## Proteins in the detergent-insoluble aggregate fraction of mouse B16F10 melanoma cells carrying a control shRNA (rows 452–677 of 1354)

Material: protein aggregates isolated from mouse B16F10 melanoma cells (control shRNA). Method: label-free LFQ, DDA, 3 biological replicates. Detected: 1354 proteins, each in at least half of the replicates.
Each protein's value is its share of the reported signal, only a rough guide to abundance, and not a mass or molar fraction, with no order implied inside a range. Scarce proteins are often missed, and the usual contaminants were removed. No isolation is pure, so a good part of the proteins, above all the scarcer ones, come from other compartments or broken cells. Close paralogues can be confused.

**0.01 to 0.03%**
ATP-binding cassette sub-family F member 1 (Abcf1)
Lysophosphatidylserine lipase ABHD12 (Abhd12)
Fatty acid CoA ligase Acsl3 (Acsl3)
1-acyl-sn-glycerol-3-phosphate acyltransferase gamma (Agpat3)
Chitobiosyldiphosphodolichol beta-mannosyltransferase (Alg1)
AP-1 complex subunit beta-1 (Ap1b1)
AP-3 complex subunit delta-1 (Ap3d1)
Coatomer subunit delta (Arcn1)
Rho guanine nucleotide exchange factor 2 (Arhgef2)
Actin-related protein 2/3 complex subunit 1B (Arpc1b)
Actin-related protein 2/3 complex subunit 2 (Arpc2)
Actin-related protein 2/3 complex subunit 4 (Arpc4)
Actin-related protein 2/3 complex subunit 5 (Arpc5)
Beta-arrestin-2 (Arrb2)
Argininosuccinate synthase (Ass1)
Outer mitochondrial transmembrane helix translocase (Atad1)
ATP synthase F(1) complex subunit gamma, mitochondrial (Atp5f1c)
ATP synthase F(1) complex subunit delta, mitochondrial (Atp5f1d)
ATP synthase F(0) complex subunit e, mitochondrial (Atp5me)
ATP synthase F(0) complex subunit g, mitochondrial (Atp5mg)
ATP synthase peripheral stalk subunit d, mitochondrial (Atp5pd)
ATP synthase peripheral stalk subunit OSCP, mitochondrial (Atp5po)
V-type proton ATPase subunit d 1 (Atp6v0d1)
V-type proton ATPase catalytic subunit A (Atp6v1a)
V-type proton ATPase subunit H (Atp6v1h)
Probable phospholipid-transporting ATPase IIA (Atp9a)
Ataxin-2-like protein (Atxn2l)
BET1 homolog (Bet1)
Complement component 1 Q subcomponent-binding protein, mitochondrial (C1qbp)
Calcyclin-binding protein (Cacybp)
Multifunctional protein CAD (Cad)
Adenylyl cyclase-associated protein 1 (Cap1)
N-acetylneuraminate (7)9-O-acetyltransferase (Casd1)
Coiled-coil domain-containing protein 127 (Ccdc127)
Centrosomal protein of 120 kDa (Cep120)
CDGSH iron-sulfur domain-containing protein 2 (Cisd2)
Coatomer subunit beta (Copb1)
Coatomer subunit beta' (Copb2)
Coatomer subunit epsilon (Cope)
Cleavage and polyadenylation specificity factor subunit 6 (Cpsf6)
Cysteine-rich protein 2 (Crip2)
Citrate synthase, mitochondrial (Cs)
Casein kinase I isoform gamma-1 (Csnk1g1)
Casein kinase I isoform gamma-3 (Csnk1g3)
Catenin delta-1 (Ctnnd1)
Cytoplasmic FMR1-interacting protein 1 (Cyfip1)
Small ribosomal subunit protein mS29 (Dap3)
Aspartate--tRNA ligase, cytoplasmic (Dars1)
DAZ-associated protein 1 (Dazap1)
ATP-dependent RNA helicase DDX42 (Ddx42)
Diacylglycerol O-acyltransferase 1 (Dgat1)
Delta(24)-sterol reductase (Dhcr24)
ATP-dependent RNA helicase DHX30 (Dhx30)
ATP-dependent DNA/RNA helicase DHX36 (Dhx36)
DnaJ homolog subfamily B member 11 (Dnajb11)
DnaJ homolog subfamily B member 4 (Dnajb4)
DnaJ homolog subfamily C member 10 (Dnajc10)
DnaJ homolog subfamily C member 16 (Dnajc16)
DnaJ homolog subfamily C member 18 (Dnajc18)
DnaJ homolog subfamily C member 2 (Dnajc2)
Dedicator of cytokinesis protein 11 (Dock11)
Dedicator of cytokinesis protein 7 (Dock7)
Developmentally-regulated GTP-binding protein 1 (Drg1)
Cytoplasmic dynein 1 heavy chain 1 (Dync1h1)
Elongation factor 1-beta (Eef1b)
Elongation factor 1-delta (Eef1d)
Elongation factor 1-gamma (Eef1g)
EH domain-containing protein 1 (Ehd1)
Etoposide-induced protein 2.4 (Ei24)
Eukaryotic translation initiation factor 2 subunit 2 (Eif2s2)
Eukaryotic translation initiation factor 3 subunit A (Eif3a)
Eukaryotic translation initiation factor 3 subunit B (Eif3b)
Eukaryotic translation initiation factor 3 subunit C (Eif3c)
Eukaryotic translation initiation factor 3 subunit H (Eif3h)
Eukaryotic translation initiation factor 4E (Eif4e)
ER membrane protein complex subunit 6 (Emc6)
Endonuclease G, mitochondrial (Endog)
Bifunctional glutamate/proline--tRNA ligase (Eprs1)
Endoplasmic reticulum-Golgi intermediate compartment protein 1 (Ergic1)
Eukaryotic peptide chain release factor subunit 1 (Etf1)
Acyl-CoA (8-3)-desaturase (Fads1)
FAS-associated factor 2 (Faf2)
Protein FAM162A (Fam162a)
Fatty acyl-CoA reductase 1 (Far1)
Phenylalanine--tRNA ligase alpha subunit (Farsa)
Protein flightless-1 homolog (Flii)
Filamin-A (Flna)
Fragile X messenger ribonucleoprotein 1 (Fmr1)
Glutamate dehydrogenase 1, mitochondrial (Glud1)
Guanine nucleotide-binding protein G(I)/G(S)/G(T) subunit beta-1 (Gnb1)
Guanine nucleotide-binding protein G(I)/G(S)/G(T) subunit beta-2 (Gnb2)
Golgi membrane protein 1 (Golm1)
Aspartate aminotransferase, mitochondrial (Got2)
Glucose-6-phosphate isomerase (Gpi)
Integral membrane protein GPR137B (Gpr137b)
Eukaryotic peptide chain release factor GTP-binding subunit ERF3A (Gspt1)
Glutathione S-transferase P 1 (Gstp1/Gstp2)
PTB domain-containing engulfment adapter protein 1 (Gulp1)
Trifunctional enzyme subunit alpha, mitochondrial (Hadha)
Huntingtin-interacting protein 1 (Hip1)
Heterogeneous nuclear ribonucleoprotein L (Hnrnpl)
Peroxisomal multifunctional enzyme type 2 (Hsd17b4)
Endoplasmin (Hsp90b1)
Serine protease HTRA2, mitochondrial (Htra2)
E3 ubiquitin-protein ligase Itchy (Itch)
Protein moonraker (Kiaa0753)
Kinesin-1 heavy chain (Kif5b)
Lysocardiolipin acyltransferase 1 (Lclat1)
Galectin-1 (Lgals1)
Vesicular integral-membrane protein VIP36 (Lman2)
Lysosomal cobalamin transport escort protein LMBD1 (Lmbrd1)
Lysophospholipid acyltransferase 5 (Lpcat3)
Leucine-rich repeat and coiled-coil domain-containing protein 1 (Lrrcc1)
Putative RNA-binding protein Luc7-like 2 (Luc7l2)
Dual specificity mitogen-activated protein kinase kinase 1 (Map2k1)
Matrin-3 (Matr3)
DNA replication licensing factor MCM5 (Mcm5)
DNA replication licensing factor MCM6 (Mcm6)
DNA replication licensing factor MCM7 (Mcm7)
Malate dehydrogenase, mitochondrial (Mdh2)
mRNA turnover protein 4 homolog (Mrto4)
Mitochondrial amidoxime reducing component 2 (Mtarc2)
Protein LYRIC (Mtdh)
C-1-tetrahydrofolate synthase, cytoplasmic (Mthfd1)
Monofunctional C1-tetrahydrofolate synthase, mitochondrial (Mthfd1l)
Myeloid-associated differentiation marker (Myadm)
Myosin regulatory light chain 12B (Myl12b)
Unconventional myosin-X (Myo10)
Unconventional myosin-Va (Myo5a)
N-alpha-acetyltransferase 10 (Naa10)
N-alpha-acetyltransferase 15, NatA auxiliary subunit (Naa15)
Next to BRCA1 gene 1 protein (Nbr1)
Nuclear cap-binding protein subunit 1 (Ncbp1)
BOS complex subunit NCLN (Ncln)
NADH dehydrogenase [ubiquinone] 1 alpha subcomplex subunit 8 (Ndufa8)
E3 ubiquitin-protein ligase NEDD4-like (Nedd4l)
Protein NipSnap homolog 1 (Nipsnap1)
Protein NipSnap homolog 2 (Nipsnap2)
NAD(P) transhydrogenase, mitochondrial (Nnt)
BOS complex subunit NOMO1 (Nomo1)
Cleavage and polyadenylation specificity factor subunit 5 (Nudt21)
Nucleoporin NUP35 (Nup35)
Centriole and centriolar satellite protein OFD1 (Ofd1)
2-oxoglutarate and iron-dependent oxygenase domain-containing protein 3 (Ogfod3)
Bifunctional phosphoribosylaminoimidazole carboxylase/phosphoribosylaminoimidazole succinocarboxamide synthetase (Paics)
Protein mono-ADP-ribosyltransferase PARP16 (Parp16)
Protein disulfide-isomerase A4 (Pdia4)
ATP-dependent 6-phosphofructokinase, liver type (Pfkl)
GPI inositol-deacylase (Pgap1)
Protein PHTF2 (Phtf2)
Phosphatidylinositol-binding clathrin assembly protein (Picalm)
GPI alpha-1,2-mannosyltransferase 3 (Pigb)
Phosphatidylinositol N-acetylglucosaminyltransferase subunit H (Pigh)
GPI ethanolamine phosphate transferase 3, catalytic subunit (Pigo)
Phosphatidylinositol N-acetylglucosaminyltransferase subunit Q (Pigq)
Peptidyl-prolyl cis-trans isomerase NIMA-interacting 1 (Pin1)
Type 1 phosphatidylinositol 4,5-bisphosphate 4-phosphatase (Pip4p1)
Polymerase delta-interacting protein 2 (Poldip2)
Serine/threonine-protein phosphatase PP1-alpha catalytic subunit (Ppp1ca)
Interferon-inducible double-stranded RNA-dependent protein kinase activator A (Prkra)
Proteasome subunit alpha type-4 (Psma4)
26S proteasome non-ATPase regulatory subunit 4 (Psmd4)
Polypyrimidine tract-binding protein 3 (Ptbp3)
Transcriptional activator protein Pur-alpha (Pura)
Ras-related protein Rab-1A (Rab1a)
Ras-related protein Rab-21 (Rab21)
Rab-like protein 3 (Rabl3)
RNA-binding motif, single-stranded-interacting protein 1 (Rbms1)
Replication protein A 70 kDa DNA-binding subunit (Rpa1)
Replication protein A 32 kDa subunit (Rpa2)
Replication protein A 14 kDa subunit (Rpa3)
Sorting and assembly machinery component 50 homolog (Samm50)
Store-operated calcium entry-associated regulatory factor (Saraf)
Protein SCO2 homolog, mitochondrial (Sco2)
N-terminal kinase-like protein (Scyl1)
Signal peptidase complex catalytic subunit SEC11C (Sec11c)
Vesicle-trafficking protein SEC22a (Sec22a)
Septin-2 (Septin2)
Septin-9 (Septin9)
Sideroflexin-1 (Sfxn1)
Mitochondrial 2-oxoglutarate/malate carrier protein (Slc25a11)
Electrogenic aspartate/glutamate antiporter SLC25A12, mitochondrial (Slc25a12)
Zinc transporter 6 (Slc30a6)
Structural maintenance of chromosomes protein 4 (Smc4)
Spindle and centriole-associated protein 1 (Spice1)
Signal recognition particle subunit SRP68 (Srp68)
SRSF protein kinase 1 (Srpk1)
Serine/arginine-rich splicing factor 1 (Srsf1)
Serine/arginine-rich splicing factor 10 (Srsf10)
Serine/arginine-rich splicing factor 2 (Srsf2)
Serine/arginine-rich splicing factor 7 (Srsf7)
FACT complex subunit SSRP1 (Ssrp1)
Type 2 lactosamine alpha-2,3-sialyltransferase (St3gal6)
Serine-threonine kinase receptor-associated protein (Strap)
E3 ubiquitin-protein ligase CHIP (Stub1)
FACT complex subunit SPT16 (Supt16h)
Synaptotagmin-4 (Syt4)
TAR DNA-binding protein 43 (Tardbp)
Threonine--tRNA ligase 1, cytoplasmic (Tars1)
Tax1-binding protein 1 homolog (Tax1bp1)
Transducin beta-like protein 2 (Tbl2)
Transcription factor A, mitochondrial (Tfam)
Transketolase (Tkt)
Transmembrane emp24 domain-containing protein 3 (Tmed3)
Transmembrane emp24 domain-containing protein 4 (Tmed4)
Transmembrane protein 11, mitochondrial (Tmem11)
Transmembrane protein 201 (Tmem201)
Translocating chain-associated membrane protein 1 (Tram1)
Tripartite motif-containing protein 59 (Trim59)
Tubulin beta-3 chain (Tubb3)
Tubulin gamma-1 chain (Tubg1/Tubg2)
Elongation factor Tu, mitochondrial (Tufm)
Vesicle-associated membrane protein 4 (Vamp4)
Vacuolar protein sorting-associated protein 26A (Vps26a)
Vacuolar protein sorting-associated protein 29 (Vps29)
Vacuolar protein sorting-associated protein 35 (Vps35)
VPS35 endosomal protein-sorting factor-like (Vps35l)
WD repeat-containing protein 1 (Wdr1)
Protein wntless homolog (Wls)
X-ray repair cross-complementing protein 6 (Xrcc6)
YTH domain-containing family protein 1 (Ythdf1)
14-3-3 protein zeta/delta (Ywhaz)
Zinc finger CCCH domain-containing protein 15 (Zc3h15)
Palmitoyltransferase ZDHHC13 (Zdhhc13)
Zinc finger CCCH-type with G patch domain-containing protein (Zgpat)
Zinc finger Ran-binding domain-containing protein 2 (Zranb2)